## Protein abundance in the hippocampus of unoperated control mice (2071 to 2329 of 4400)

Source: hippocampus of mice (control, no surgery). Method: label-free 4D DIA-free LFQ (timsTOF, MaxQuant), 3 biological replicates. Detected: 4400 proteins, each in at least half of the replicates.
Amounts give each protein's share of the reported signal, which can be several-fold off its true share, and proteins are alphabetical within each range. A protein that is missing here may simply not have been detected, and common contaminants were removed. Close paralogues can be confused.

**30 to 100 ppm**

| gene | protein id | protein name |
| --- | --- | --- |
| Aarsd1 | Q3THG9 | Alanyl-tRNA editing protein Aarsd1 |
| Abcd3 | P55096 | ATP-binding cassette sub-family D member 3 |
| Acox1 | Q9R0H0 | Peroxisomal acyl-coenzyme A oxidase 1 |
| Acyp2 | P56375 | Acylphosphatase-2 |
| Adam10 | O35598 | Disintegrin and metalloproteinase domain-containing protein 10 |
| Adgrb1 | Q3UHD1 | Adhesion G protein-coupled receptor B1 |
| Adissp | Q9D1K7 | Adipose-secreted signaling protein |
| Ado | Q6PDY2 | 2-aminoethanethiol dioxygenase |
| Adprh | P54923 | ADP-ribosylhydrolase ARH1 |
| Adprs | Q8CG72 | ADP-ribosylhydrolase ARH3 |
| Agpat1 | O35083 | 1-acyl-sn-glycerol-3-phosphate acyltransferase alpha |
| Ahsg | P29699 | Alpha-2-HS-glycoprotein |
| Aip | O08915 | AH receptor-interacting protein |
| Ak2 | Q9WTP6 | Adenylate kinase 2, mitochondrial |
| Akr1b8 | P45377 | Aldose reductase-related protein 2 |
| Akt3 | Q9WUA6 | RAC-gamma serine/threonine-protein kinase |
| Aldh4a1 | Q8CHT0 | Delta-1-pyrroline-5-carboxylate dehydrogenase, mitochondrial |
| Amer2 | Q8CCJ4 | APC membrane recruitment protein 2 |
| Ap3s1 | Q9DCR2 | AP-3 complex subunit sigma-1 |
| Apba2 | P98084 | Amyloid-beta A4 precursor protein-binding family A member 2 |
| Apeh | Q8R146 | Acylamino-acid-releasing enzyme |
| Araf | P04627 | Serine/threonine-protein kinase A-Raf |
| Arfgef1 | G3X9K3 | Brefeldin A-inhibited guanine nucleotide-exchange protein 1 |
| Arhgap23 | Q69ZH9 | Rho GTPase-activating protein 23 |
| Arhgap26 | Q6ZQ82 | Rho GTPase-activating protein 26 |
| Arhgef12 | Q8R4H2 | Rho guanine nucleotide exchange factor 12 |
| Arl1 | P61211 | ADP-ribosylation factor-like protein 1 |
| Armc6 | Q8BNU0 | Armadillo repeat-containing protein 6 |
| Armt1 | A6H630 | Damage-control phosphatase ARMT1 |
| Arsb | P50429 | Arylsulfatase B |
| Ash2l | Q91X20 | Set1/Ash2 histone methyltransferase complex subunit ASH2 |
| Atg2b | Q80XK6 | Autophagy-related protein 2 homolog B |
| Atp9a | O70228 | Probable phospholipid-transporting ATPase IIA |
| Atrx | Q61687 | Transcriptional regulator ATRX |
| Bag5 | Q8CI32 | BAG family molecular chaperone regulator 5 |
| Bax | Q07813 | Apoptosis regulator BAX |
| Bcam | Q9R069 | Basal cell adhesion molecule |
| Begain | Q68EF6 | Brain-enriched guanylate kinase-associated protein |
| Blvrb | Q923D2 | Flavin reductase (NADPH) |
| Bri3bp | Q8BXV2 | BRI3-binding protein |
| Bub3 | Q9WVA3 | Mitotic checkpoint protein BUB3 |
| Bzw1 | Q9CQC6 | eIF5-mimic protein 2 |
| Ca4 | Q64444 | Carbonic anhydrase 4 |
| Camk1 | Q91YS8 | Calcium/calmodulin-dependent protein kinase type 1 |
| Camkk2 | Q8C078 | Calcium/calmodulin-dependent protein kinase kinase 2 |
| Camsap3 | Q80VC9 | Calmodulin-regulated spectrin-associated protein 3 |
| Capns1 | O88456 | Calpain small subunit 1 |
| Carm1 | Q9WVG6 | Histone-arginine methyltransferase CARM1 |
| Ccdc6 | D3YZP9 | Coiled-coil domain-containing protein 6 |
| Ccdc88a | Q5SNZ0 | Girdin |
| Ccsap | Q8QZT2 | Centriole, cilia and spindle-associated protein |
| Cdip1 | Q9DB75 | Cell death-inducing p53-target protein 1 |
| Cdk14 | O35495 | Cyclin-dependent kinase 14 |
| Chmp5 | Q9D7S9 | Charged multivesicular body protein 5 |
| Ciapin1 | Q8WTY4 | Anamorsin |
| Clstn1 | Q9EPL2 | Calsyntenin-1 |
| Cnot1 | Q6ZQ08 | CCR4-NOT transcription complex subunit 1 |
| Cnpy2 | Q9QXT0 | Protein canopy homolog 2 |
| Cntfr | O88507 | Ciliary neurotrophic factor receptor subunit alpha |
| Coasy | Q9DBL7 | Bifunctional coenzyme A synthase |
| Comt | O88587 | Catechol O-methyltransferase |
| Copg2 | Q9QXK3 | Coatomer subunit gamma-2 |
| Coro2a | Q8C0P5 | Coronin-2A |
| Cpt1a | P97742 | Carnitine O-palmitoyltransferase 1, liver isoform |
| Crbn | Q8C7D2 | Protein cereblon |
| Crocc | Q8CJ40 | Rootletin |
| Cuta | Q9CQ89 | Protein CutA |
| Cyth2 | P63034 | Cytohesin-2 |
| Daam1 | Q8BPM0 | Disheveled-associated activator of morphogenesis 1 |
| Dagla | Q6WQJ1 | Diacylglycerol lipase-alpha |
| Dazap1 | Q9JII5 | DAZ-associated protein 1 |
| Decr1 | Q9CQ62 | 2,4-dienoyl-CoA reductase [(3E)-enoyl-CoA-producing], mitochondrial |
| Dhrs4 | Q99LB2 | Dehydrogenase/reductase SDR family member 4 |
| Dnaja4 | Q9JMC3 | DnaJ homolog subfamily A member 4 |
| Dnajb4 | Q9D832 | DnaJ homolog subfamily B member 4 |
| Dnajc16 | Q80TN4 | DnaJ homolog subfamily C member 16 |
| Dnajc7 | Q9QYI3 | DnaJ homolog subfamily C member 7 |
| Edc4 | Q3UJB9 | Enhancer of mRNA-decapping protein 4 |
| Ehbp1 | Q69ZW3 | EH domain-binding protein 1 |
| Eif3h | Q91WK2 | Eukaryotic translation initiation factor 3 subunit H |
| Emc1 | Q8C7X2 | ER membrane protein complex subunit 1 |
| Emc3 | Q99KI3 | ER membrane protein complex subunit 3 |
| Entpd2 | O55026 | Ectonucleoside triphosphate diphosphohydrolase 2 |
| Ephx1 | Q9D379 | Epoxide hydrolase 1 |
| Ethe1 | Q9DCM0 | Persulfide dioxygenase ETHE1, mitochondrial |
| Fam169a | Q5XG69 | Soluble lamin-associated protein of 75 kDa |
| Fundc2 | Q9D6K8 | FUN14 domain-containing protein 2 |
| Fxr2 | Q9WVR4 | RNA-binding protein FXR2 |
| Fyn | P39688 | Tyrosine-protein kinase Fyn |
| Gabrg2 | P22723 | Gamma-aminobutyric acid receptor subunit gamma-2 |
| Gbe1 | Q9D6Y9 | 1,4-alpha-glucan-branching enzyme |
| Gcdh | Q60759 | Glutaryl-CoA dehydrogenase, mitochondrial |
| Gcsh | Q91WK5 | Glycine cleavage system H protein, mitochondrial |
| Ggt7 | Q99JP7 | Glutathione hydrolase 7 |
| Gmppb | Q8BTZ7 | Mannose-1-phosphate guanylyltransferase catalytic subunit beta |
| Gnpda2 | Q9CRC9 | Glucosamine-6-phosphate deaminase 2 |
| Golga3 | P55937 | Golgin subfamily A member 3 |
| Grm7 | Q68ED2 | Metabotropic glutamate receptor 7 |
| Gyg1 | Q9R062 | Glycogenin-1 |
| H1-5 | P43276 | Histone H1.5 |
| Hapln2 | Q9ESM3 | Hyaluronan and proteoglycan link protein 2 |
| Hcfc1 | Q61191 | Host cell factor 1 |
| Hcn2 | O88703 | Potassium/sodium hyperpolarization-activated cyclic nucleotide-gated channel 2 |
| Hdac2 | P70288 | Histone deacetylase 2 |
| Hexb | P20060 | Beta-hexosaminidase subunit beta |
| Hint3 | Q9CPS6 | Adenosine 5'-monophosphoramidase HINT3 |
| Hmgcl | P38060 | Hydroxymethylglutaryl-CoA lyase, mitochondrial |
| Hmgcs1 | Q8JZK9 | Hydroxymethylglutaryl-CoA synthase, cytoplasmic |
| Homer2 | Q9QWW1 | Homer protein homolog 2 |
| Hspg2 | Q05793 | Basement membrane-specific heparan sulfate proteoglycan core protein |
| Impdh2 | P24547 | Inosine-5'-monophosphate dehydrogenase 2 |
| Irf2bpl | Q8K3X4 | Probable E3 ubiquitin-protein ligase IRF2BPL |
| Irgq | Q8VIM9 | Immunity-related GTPase family Q protein |
| Itm2c | Q91VK4 | Integral membrane protein 2C |
| Jpt1 | P97825 | Jupiter microtubule associated homolog 1 |
| Kcna1 | P16388 | Potassium voltage-gated channel subfamily A member 1 |
| Kcnip4 | Q6PHZ8 | Kv channel-interacting protein 4 |
| Khdrbs3 | Q9R226 | KH domain-containing, RNA-binding, signal transduction-associated protein 3 |
| Kif3a | P28741 | Kinesin-like protein KIF3A |
| Kit | P05532 | Mast/stem cell growth factor receptor Kit |
| Kpna6 | O35345 | Importin subunit alpha-7 |
| L2hgdh | Q91YP0 | L-2-hydroxyglutarate dehydrogenase, mitochondrial |
| Lamp1 | P11438 | Lysosome-associated membrane glycoprotein 1 |
| Lcp1 | Q61233 | Plastin-2 |
| Limch1 | Q3UH68 | LIM and calponin homology domains-containing protein 1 |
| Lnpk | Q7TQ95 | Endoplasmic reticulum junction formation protein lunapark |
| Lrrc4b | P0C192 | Leucine-rich repeat-containing protein 4B |
| Luc7l2 | Q7TNC4 | Putative RNA-binding protein Luc7-like 2 |
| Luzp1 | Q8R4U7 | Leucine zipper protein 1 |
| Lynx1 | P0DP60 | Ly-6/neurotoxin-like protein 1 |
| Lztfl1 | Q9JHQ5 | Leucine zipper transcription factor-like protein 1 |
| M6pr | P24668 | Cation-dependent mannose-6-phosphate receptor |
| Manf | Q9CXI5 | Mesencephalic astrocyte-derived neurotrophic factor |
| Mark1 | Q8VHJ5 | Serine/threonine-protein kinase MARK1 |
| Mast3 | Q3U214 | Microtubule-associated serine/threonine-protein kinase 3 |
| Me2 | Q99KE1 | NAD-dependent malic enzyme, mitochondrial |
| Micu1 | Q8VCX5 | Calcium uptake protein 1, mitochondrial |
| Mlc1 | Q8VHK5 | Membrane protein MLC1 |
| Mlec | Q6ZQI3 | Malectin |
| Mtdh | Q80WJ7 | Protein LYRIC |
| Mtfp1 | Q9CRB8 | Mitochondrial fission process protein 1 |
| Mtmr2 | Q9Z2D1 | Phosphatidylinositol-3,5-bisphosphate 3-phosphatase MTMR2 |
| Mug1 | P28665 | Murinoglobulin-1 |
| Nagk | Q9QZ08 | N-acetyl-D-glucosamine kinase |
| Ndufaf2 | Q59J78 | NADH dehydrogenase [ubiquinone] 1 alpha subcomplex assembly factor 2 |
| Ndufv3 | Q8BK30 | NADH dehydrogenase [ubiquinone] flavoprotein 3, mitochondrial |
| Necab1 | Q8BG18 | N-terminal EF-hand calcium-binding protein 1 |
| Nedd4 | P46935 | E3 ubiquitin-protein ligase NEDD4 |
| Nmral1 | Q8K2T1 | NmrA-like family domain-containing protein 1 |
| Nop56 | Q9D6Z1 | Nucleolar protein 56 |
| Nrdc | Q8BHG1 | Nardilysin |
| Nrxn2 | E9Q7X7 | Neurexin-2 |
| Ocrl | Q6NVF0 | Inositol polyphosphate 5-phosphatase OCRL |
| Oga | Q9EQQ9 | Protein O-GlcNAcase |
| Osbpl8 | B9EJ86 | Oxysterol-binding protein-related protein 8 |
| Pcbp3 | P57722 | Poly(rC)-binding protein 3 |
| Pdp1 | Q3UV70 | [Pyruvate dehydrogenase [acetyl-transferring]]-phosphatase 1, mitochondrial |
| Pdpr | Q7TSQ8 | Pyruvate dehydrogenase phosphatase regulatory subunit, mitochondrial |
| Pef1 | Q8BFY6 | Peflin |
| Pgs1 | Q8BHF7 | CDP-diacylglycerol--glycerol-3-phosphate 3-phosphatidyltransferase, mitochondrial |
| Pitpnc1 | Q8K4R4 | Cytoplasmic phosphatidylinositol transfer protein 1 |
| Pld3 | O35405 | 5'-3' exonuclease PLD3 |
| Plin3 | Q9DBG5 | Perilipin-3 |
| Pmm1 | O35621 | Phosphomannomutase 1 |
| Pnpo | Q91XF0 | Pyridoxine-5'-phosphate oxidase |
| Ppm1f | Q8CGA0 | Protein phosphatase 1F |
| Ppp1r1b | Q60829 | Protein phosphatase 1 regulatory subunit 1B |
| Ppp2r5b | Q6PD28 | Serine/threonine-protein phosphatase 2A 56 kDa regulatory subunit beta isoform |
| Praf2 | Q9JIG8 | PRA1 family protein 2 |
| Preb | Q9WUQ2 | Guanine nucleotide-exchange factor SEC12 |
| Prmt5 | Q8CIG8 | Protein arginine N-methyltransferase 5 |
| Prmt8 | Q6PAK3 | Protein arginine N-methyltransferase 8 |
| Prodh | Q9WU79 | Proline dehydrogenase 1, mitochondrial |
| Prrt1 | O35449 | Proline-rich transmembrane protein 1 |
| Psmd14 | O35593 | 26S proteasome non-ATPase regulatory subunit 14 |
| Psmd7 | P26516 | 26S proteasome non-ATPase regulatory subunit 7 |
| Psmd9 | Q9CR00 | 26S proteasome non-ATPase regulatory subunit 9 |
| Psph | Q99LS3 | Phosphoserine phosphatase |
| Ptpn5 | P54830 | Tyrosine-protein phosphatase non-receptor type 5 |
| Puf60 | Q3UEB3 | Poly(U)-binding-splicing factor PUF60 |
| Pycr3 | Q9DCC4 | Pyrroline-5-carboxylate reductase 3 |
| Q8C3W1 | Q8C3W1 | Uncharacterized protein C1orf198 homolog |
| Qki | Q9QYS9 | KH domain-containing RNA-binding protein QKI |
| Rab15 | Q8K386 | Ras-related protein Rab-15 |
| Rab23 | P35288 | Ras-related protein Rab-23 |
| Rab24 | P35290 | Ras-related protein Rab-24 |
| Rab31 | Q921E2 | Ras-related protein Rab-31 |
| Rab4b | Q91ZR1 | Ras-related protein Rab-4B |
| Rbbp4 | Q60972 | Histone-binding protein RBBP4 |
| Rbm3 | O89086 | RNA-binding protein 3 |
| Rbm39 | Q8VH51 | RNA-binding protein 39 |
| Rftn2 | Q8CHX7 | Raftlin-2 |
| Rheb | Q921J2 | GTP-binding protein Rheb |
| Ric8a | Q3TIR3 | Chaperone Ric-8A |
| Rnf214 | Q8BFU3 | RING finger protein 214 |
| RO60 | O08848 | RNA-binding protein Ro60 |
| Rpl34 | Q9D1R9 | Large ribosomal subunit protein eL34 |
| Rpl35 | Q6ZWV7 | Large ribosomal subunit protein uL29 |
| Rplp1 | P47955 | Large ribosomal subunit protein P1 |
| Rps25 | P62852 | Small ribosomal subunit protein eS25 |
| S100a1 | P56565 | Protein S100-A1 |
| S100a13 | P97352 | Protein S100-A13 |
| S100b | P50114 | Protein S100-B |
| Sacs | Q9JLC8 | Sacsin |
| Sec13 | Q9D1M0 | Protein SEC13 homolog |
| Sec61b | Q9CQS8 | Protein transport protein Sec61 subunit beta |
| Setd3 | Q91WC0 | Actin-histidine N-methyltransferase |
| Sez6l | Q6P1D5 | Seizure 6-like protein |
| Sh3bgrl2 | Q8BG73 | SH3 domain-binding glutamic acid-rich-like protein 2 |
| Sh3glb1 | Q9JK48 | Endophilin-B1 |
| Sh3kbp1 | Q8R550 | SH3 domain-containing kinase-binding protein 1 |
| Shisa7 | Q8C3Q5 | Protein shisa-7 |
| Sirt5 | Q8K2C6 | NAD-dependent protein deacylase sirtuin-5, mitochondrial |
| Slc25a51 | Q5HZI9 | Mitochondrial nicotinamide adenine dinucleotide transporter SLC25A51 |
| Slc44a2 | Q8BY89 | Choline transporter-like protein 2 |
| Slc6a9 | P28571 | Sodium- and chloride-dependent glycine transporter 1 |
| Snrpb/Snrpn | P27048 | Small nuclear ribonucleoprotein-associated protein B |
| Srp68 | Q8BMA6 | Signal recognition particle subunit SRP68 |
| Srpk2 | O54781 | SRSF protein kinase 2 |
| Srrt | Q99MR6 | Serrate RNA effector molecule homolog |
| Ssr4 | Q62186 | Translocon-associated protein subunit delta |
| Stim2 | P83093 | Stromal interaction molecule 2 |
| Stk24 | Q99KH8 | Serine/threonine-protein kinase 24 |
| Synrg | Q5SV85 | Synergin gamma |
| Syt3 | O35681 | Synaptotagmin-3 |
| Tbca | P48428 | Tubulin-specific chaperone A |
| Tbcd | Q8BYA0 | Tubulin-specific chaperone D |
| Tcea1 | P10711 | Transcription elongation factor A protein 1 |
| Them6 | Q80ZW2 | Protein THEM6 |
| Timm10b | Q9WV96 | Mitochondrial import inner membrane translocase subunit Tim10 B |
| Tiprl | Q8BH58 | TIP41-like protein |
| Tmed2 | Q9R0Q3 | Transmembrane emp24 domain-containing protein 2 |
| Tmem35a | Q9D328 | Novel acetylcholine receptor chaperone |
| Tom1 | O88746 | Target of Myb1 membrane trafficking protein |
| Top2b | Q64511 | DNA topoisomerase 2-beta |
| Trappc4 | Q9ES56 | Trafficking protein particle complex subunit 4 |
| Tsc22d1 | P62500 | TSC22 domain family protein 1 |
| Tspan7 | Q62283 | Tetraspanin-7 |
| Tubb6 | Q922F4 | Tubulin beta-6 chain |
| Txndc5 | Q91W90 | Thioredoxin domain-containing protein 5 |
| Ube2z | Q3UE37 | Ubiquitin-conjugating enzyme E2 Z |
| Ube4b | Q9ES00 | Ubiquitin conjugation factor E4 B |
| Ufd1 | P70362 | Ubiquitin recognition factor in ER-associated degradation protein 1 |
| Usp24 | B1AY13 | Ubiquitin carboxyl-terminal hydrolase 24 |
| Vac14 | Q80WQ2 | Protein VAC14 homolog |
| Vcam1 | P29533 | Vascular cell adhesion protein 1 |
| Vgf | Q0VGU4 | Neurosecretory protein VGF |
| Vps11 | Q91W86 | Vacuolar protein sorting-associated protein 11 homolog |
| Vps16 | Q920Q4 | Vacuolar protein sorting-associated protein 16 homolog |
| Vps28 | Q9D1C8 | Vacuolar protein sorting-associated protein 28 homolog |
| Vps33b | P59016 | Vacuolar protein sorting-associated protein 33B |
| Vps4a | Q8VEJ9 | Vacuolar protein sorting-associated protein 4A |
| Vti1b | O88384 | Vesicle transport through interaction with t-SNAREs homolog 1B |
| Vwa8 | Q8CC88 | von Willebrand factor A domain-containing protein 8 |
| Wdfy3 | Q6VNB8 | WD repeat and FYVE domain-containing protein 3 |
| Wdr54 | Q9R0D8 | WD repeat-containing protein 54 |
| Wipi2 | Q80W47 | WD repeat domain phosphoinositide-interacting protein 2 |
| Xrn2 | Q9DBR1 | 5'-3' exoribonuclease 2 |
| Zc2hc1a | Q8BJH1 | Zinc finger C2HC domain-containing protein 1A |